# TG 16:0_16:0_14:0

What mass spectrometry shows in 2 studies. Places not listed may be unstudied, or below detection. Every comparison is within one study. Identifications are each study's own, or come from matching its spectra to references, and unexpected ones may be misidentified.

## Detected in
* U2OS cells (Homo sapiens)  1 study
* lung (Mus musculus)  1 study
* lung (Mus musculus with Mycobacterium tuberculosis)  1 study